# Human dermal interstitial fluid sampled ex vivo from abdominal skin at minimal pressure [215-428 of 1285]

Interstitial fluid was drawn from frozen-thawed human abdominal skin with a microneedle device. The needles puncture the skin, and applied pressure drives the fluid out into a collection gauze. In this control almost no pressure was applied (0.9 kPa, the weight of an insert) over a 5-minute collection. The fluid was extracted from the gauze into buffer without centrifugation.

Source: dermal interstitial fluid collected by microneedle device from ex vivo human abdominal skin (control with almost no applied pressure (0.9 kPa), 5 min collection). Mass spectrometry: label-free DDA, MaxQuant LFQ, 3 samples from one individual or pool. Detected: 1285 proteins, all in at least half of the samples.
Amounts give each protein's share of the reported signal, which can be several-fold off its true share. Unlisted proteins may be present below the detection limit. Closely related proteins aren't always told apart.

215. PRDX2, Peroxiredoxin-2  0.045%
216. BASP1, Brain acid soluble protein 1  0.045%
217. CALML5, Calmodulin-like protein 5  0.044%
218. UBA1, Ubiquitin-like modifier-activating enzyme 1  0.044%
219. VCP, Transitional endoplasmic reticulum ATPase  0.044%
220. IGLV6-57, Immunoglobulin lambda variable 6-57  0.044%
221. A1BG, Alpha-1B-glycoprotein  0.044%
222. FLNA, Filamin-A  0.043%
223. RBM3, RNA-binding protein 3  0.043%
224. RPLP1, Large ribosomal subunit protein P1  0.043%
225. KNG1, Kininogen-1  0.043%
226. ATP5F1B, ATP synthase F(1) complex subunit beta, mitochondrial  0.043%
227. TXNDC17, Thioredoxin domain-containing protein 17  0.043%
228. APRT, Adenine phosphoribosyltransferase  0.043%
229. PLS3, Plastin-3  0.043%
230. BANF1, Barrier-to-autointegration factor  0.042%
231. SELENBP1, Methanethiol oxidase  0.042%
232. PSMA7, Proteasome subunit alpha type-7  0.042%
233. AKT3/AKT1, RAC-gamma serine/threonine-protein kinase  0.042%
234. HSP90AB1, Heat shock protein HSP 90-beta  0.042%
235. COL1A2, Collagen alpha-2(I) chain  0.042%
236. HADH, Hydroxyacyl-coenzyme A dehydrogenase, mitochondrial  0.042%
237. PEA15, Astrocytic phosphoprotein PEA-15  0.042%
238. RPSA/RPSA2, Small ribosomal subunit protein uS2  0.041%
239. CUTA, Protein CutA  0.041%
240. CLU, Clusterin  0.041%
241. LGALS3BP, Galectin-3-binding protein  0.041%
242. RPL29, Large ribosomal subunit protein eL29  0.041%
243. HMGB1/HMGB1P1, High mobility group protein B1  0.04%
244. CTSZ, Cathepsin Z  0.04%
245. SERPINC1, Antithrombin-III  0.04%
246. GSTM2, Glutathione S-transferase Mu 2  0.04%
247. NQO2, Ribosyldihydronicotinamide dehydrogenase [quinone]  0.039%
248. CAVIN1, Caveolae-associated protein 1  0.039%
249. HSPA5, Endoplasmic reticulum chaperone BiP  0.039%
250. TPPP3, Tubulin polymerization-promoting protein family member 3  0.039%
251. ANP32A, Acidic leucine-rich nuclear phosphoprotein 32 family member A  0.039%
252. GSTM3, Glutathione S-transferase Mu 3  0.038%
253. LGALS7, Galectin-7  0.038%
254. PPIB, Peptidyl-prolyl cis-trans isomerase B  0.038%
255. ANXA5, Annexin A5  0.038%
256. APEX1, DNA repair nuclease/redox regulator APEX1  0.037%
257. H2BC13/H2BC14/H2BC15/…, Histone H2B type 1-L  0.037%
258. HNRNPU, Heterogeneous nuclear ribonucleoprotein U  0.037%
259. AKR1C1, Aldo-keto reductase family 1 member C1  0.037%
260. FABP4, Fatty acid-binding protein, adipocyte  0.037%
261. EZR, Ezrin  0.036%
262. NPEPPS, Puromycin-sensitive aminopeptidase  0.036%
263. IGHV5-51/IGHV5-10-1, Immunoglobulin heavy variable 5-51  0.036%
264. CA1, Carbonic anhydrase 1  0.036%
265. IGHV3-74/IGHV3-53/IGHV3-66, Immunoglobulin heavy variable 3-74  0.036%
266. HEXB, Beta-hexosaminidase subunit beta  0.036%
267. ACO1, Cytoplasmic aconitate hydratase  0.035%
268. LANCL1, Glutathione S-transferase LANCL1  0.035%
269. DDX39B/DDX39A, Spliceosome RNA helicase DDX39B  0.035%
270. HNRNPA1/HNRNPA1L3/HNRNPA1L2, Heterogeneous nuclear ribonucleoprotein A1  0.035%
271. NAGK, N-acetyl-D-glucosamine kinase  0.035%
272. FHL1, Four and a half LIM domains protein 1  0.035%
273. LASP1, LIM and SH3 domain protein 1  0.034%
274. PTMS, Parathymosin  0.034%
275. APOC3, Apolipoprotein C-III  0.034%
276. GLO1, Lactoylglutathione lyase  0.034%
277. SEPTIN2, Septin-2  0.034%
278. PDXK, Pyridoxal kinase  0.033%
279. CNDP2, Cytosolic non-specific dipeptidase  0.033%
280. LMNA, Prelamin-A/C  0.032%
281. GOT2, Aspartate aminotransferase, mitochondrial  0.032%
282. CRIP2, Cysteine-rich protein 2  0.032%
283. C1QC, Complement C1q subcomponent subunit C  0.032%
284. CTSS, Cathepsin S  0.032%
285. VAT1, Synaptic vesicle membrane protein VAT-1 homolog  0.032%
286. EEF2, Elongation factor 2  0.031%
287. CD81, CD81 antigen  0.031%
288. EIF4H, Eukaryotic translation initiation factor 4H  0.031%
289. POSTN, Periostin  0.031%
290. TTR, Transthyretin  0.031%
291. RNPEP, Aminopeptidase B  0.03%
292. HBD, Hemoglobin subunit delta  0.03%
293. YWHAH, 14-3-3 protein eta  0.03%
294. TRIM28, Transcription intermediary factor 1-beta  0.03%
295. PSMA4, Proteasome subunit alpha type-4  0.03%
296. CORO1A, Coronin-1A  0.03%
297. XRCC5, X-ray repair cross-complementing protein 5  0.03%
298. CALD1, Caldesmon  0.03%
299. CD163, Scavenger receptor cysteine-rich type 1 protein M130  0.029%
300. GPX1, Glutathione peroxidase 1  0.029%
301. CS, Citrate synthase, mitochondrial  0.029%
302. BDH2, Dehydrogenase/reductase SDR family member 6  0.028%
303. CSTA, Cystatin-A  0.028%
304. FH, Fumarate hydratase, mitochondrial  0.028%
305. CREG1, Protein CREG1  0.028%
306. CAT, Catalase  0.028%
307. MTPN, Myotrophin  0.027%
308. APOD, Apolipoprotein D  0.027%
309. PLIN1, Perilipin-1  0.027%
310. HNRNPD, Heterogeneous nuclear ribonucleoprotein D0  0.027%
311. TUBB4B, Tubulin beta-4B chain  0.027%
312. ST13P4/ST13, Putative protein FAM10A4  0.027%
313. ARPC4, Actin-related protein 2/3 complex subunit 4  0.027%
314. ACO2, Aconitate hydratase, mitochondrial  0.027%
315. PHPT1, 14 kDa phosphohistidine phosphatase  0.026%
316. MAP4, Microtubule-associated protein 4  0.026%
317. LTA4H, Leukotriene A-4 hydrolase  0.026%
318. PDLIM1, PDZ and LIM domain protein 1  0.026%
319. COL6A3, Collagen alpha-3(VI) chain  0.026%
320. UBE2L3/UBE2L5, Ubiquitin-conjugating enzyme E2 L3  0.026%
321. IGLV3-10, Immunoglobulin lambda variable 3-10  0.026%
322. PTGES3, Prostaglandin E synthase 3  0.026%
323. FTH1, Ferritin heavy chain  0.025%
324. NCL, Nucleolin  0.025%
325. S100A13, Protein S100-A13  0.025%
326. KRT2, Keratin, type II cytoskeletal 2 epidermal  0.025%
327. RAB1B/RAB1C/RAB1A, Ras-related protein Rab-1B  0.025%
328. GDI1, Rab GDP dissociation inhibitor alpha  0.025%
329. FUBP1, Far upstream element-binding protein 1  0.025%
330. DDT/DDTL, D-dopachrome decarboxylase  0.025%
331. ACTR2, Actin-related protein 2  0.024%
332. PGM1, Phosphoglucomutase-1  0.024%
333. GNPDA1, Glucosamine-6-phosphate deaminase 1  0.024%
334. ARPC2, Actin-related protein 2/3 complex subunit 2  0.024%
335. MYL12A/MYL12B, Myosin regulatory light chain 12A  0.024%
336. NIT2, Omega-amidase NIT2  0.024%
337. CAPZA1, F-actin-capping protein subunit alpha-1  0.024%
338. C1QB, Complement C1q subcomponent subunit B  0.024%
339. ITIH4, Inter-alpha-trypsin inhibitor heavy chain H4  0.024%
340. RAD23B, UV excision repair protein RAD23 homolog B  0.024%
341. PGM2, Phosphopentomutase  0.024%
342. DSTN, Destrin  0.024%
343. LGALS3, Galectin-3  0.024%
344. RPS14, Small ribosomal subunit protein uS11  0.024%
345. CAPZA2, F-actin-capping protein subunit alpha-2  0.024%
346. C4B, Complement C4-B  0.024%
347. RAB7A, Ras-related protein Rab-7a  0.023%
348. CSRP1, Cysteine and glycine-rich protein 1  0.023%
349. EHD2, EH domain-containing protein 2  0.023%
350. GMFB, Glia maturation factor beta  0.023%
351. TYMP, Thymidine phosphorylase  0.023%
352. MARCKS, Myristoylated alanine-rich C-kinase substrate  0.023%
353. HINT1, Adenosine 5'-monophosphoramidase HINT1  0.023%
354. PSMB3, Proteasome subunit beta type-3  0.023%
355. NUCKS1, Nuclear ubiquitous casein and cyclin-dependent kinase substrate 1  0.023%
356. TPD52L2, Tumor protein D54  0.022%
357. CKB, Creatine kinase B-type  0.022%
358. ALDH2, Aldehyde dehydrogenase, mitochondrial  0.022%
359. CBR3, Carbonyl reductase [NADPH] 3  0.022%
360. ACTN1, Alpha-actinin-1  0.022%
361. FTO, Alpha-ketoglutarate-dependent dioxygenase FTO  0.022%
362. SERPINB6, Serpin B6  0.022%
363. CRIP1, Cysteine-rich protein 1  0.022%
364. PDIA6, Protein disulfide-isomerase A6  0.022%
365. PSMA5, Proteasome subunit alpha type-5  0.022%
366. AHCY, Adenosylhomocysteinase  0.022%
367. KCTD12, BTB/POZ domain-containing protein KCTD12  0.022%
368. S100A10, Protein S100-A10  0.022%
369. CRYZ, Quinone oxidoreductase  0.022%
370. JUP, Junction plakoglobin  0.021%
371. CAPG, Macrophage-capping protein  0.021%
372. IGKV2-29/IGKV2D-29/IGKV2D-26/…, Immunoglobulin kappa variable 2-29  0.021%
373. CDH1, Cadherin-1  0.021%
374. RPLP0/RPLP0P6, Large ribosomal subunit protein uL10  0.021%
375. ANXA1, Annexin A1  0.021%
376. ALYREF, THO complex subunit 4  0.021%
377. OTUB1, Ubiquitin thioesterase OTUB1  0.021%
378. TUBA1A/TUBA3D/TUBA3C/…, Tubulin alpha-1A chain  0.021%
379. ATIC, Bifunctional purine biosynthesis protein ATIC  0.021%
380. HNRNPC/HNRNPCL4/HNRNPCL1/…, Heterogeneous nuclear ribonucleoproteins C1/C2  0.021%
381. DNPEP, Aspartyl aminopeptidase  0.021%
382. ADH6, Alcohol dehydrogenase 6  0.021%
383. GFUS, GDP-L-fucose synthase  0.021%
384. IGHV3-64D, Immunoglobulin heavy variable 3-64D  0.021%
385. PSMA6, Proteasome subunit alpha type-6  0.021%
386. FLG2, Filaggrin-2  0.021%
387. ADIRF, Adipogenesis regulatory factor  0.021%
388. CLTC, Clathrin heavy chain 1  0.02%
389. XRCC6, X-ray repair cross-complementing protein 6  0.02%
390. PCBP1, Poly(rC)-binding protein 1  0.02%
391. PPP2R1A, Serine/threonine-protein phosphatase 2A 65 kDa regulatory subunit A alpha isoform  0.02%
392. CIRBP, Cold-inducible RNA-binding protein  0.02%
393. CPPED1, Serine/threonine-protein phosphatase CPPED1  0.02%
394. C9, Complement component C9  0.02%
395. H2AC14/H2AC12/H2AJ/…, Histone H2A type 1-J  0.02%
396. SNRPD1, Small nuclear ribonucleoprotein Sm D1  0.02%
397. PSMA3, Proteasome subunit alpha type-3  0.02%
398. KRT9, Keratin, type I cytoskeletal 9  0.02%
399. HEBP2, Heme-binding protein 2  0.02%
400. DPYSL3, Dihydropyrimidinase-related protein 3  0.019%
401. ENOPH1, Enolase-phosphatase E1  0.019%
402. PTGDS, Prostaglandin-H2 D-isomerase  0.019%
403. NAXE, NAD(P)H-hydrate epimerase  0.019%
404. PDIA4, Protein disulfide-isomerase A4  0.019%
405. SBSN, Suprabasin  0.019%
406. GSS, Glutathione synthetase  0.019%
407. RPS7, Small ribosomal subunit protein eS7  0.019%
408. EEF1B2, Elongation factor 1-beta  0.019%
409. AK2, Adenylate kinase 2, mitochondrial  0.019%
410. HNRNPL, Heterogeneous nuclear ribonucleoprotein L  0.019%
411. LAMP1, Lysosome-associated membrane glycoprotein 1  0.019%
412. PSMA2, Proteasome subunit alpha type-2  0.019%
413. CALU, Calumenin  0.019%
414. RPL23A, Large ribosomal subunit protein uL23  0.019%
415. ARPC5, Actin-related protein 2/3 complex subunit 5  0.019%
416. DES, Desmin  0.018%
417. HEXA, Beta-hexosaminidase subunit alpha  0.018%
418. YBX1, Y-box-binding protein 1  0.018%
419. HDGF, Hepatoma-derived growth factor  0.018%
420. APOA4, Apolipoprotein A-IV  0.018%
421. SEPTIN11, Septin-11  0.018%
422. CEP131, Centrosomal protein of 131 kDa  0.018%
423. PSMA1, Proteasome subunit alpha type-1  0.018%
424. COPG1, Coatomer subunit gamma-1  0.018%
425. COTL1, Coactosin-like protein  0.018%
426. SERPINB12, Serpin B12  0.018%
427. IFI16, Gamma-interferon-inducible protein 16  0.018%
428. IGHD, Immunoglobulin delta heavy chain  0.018%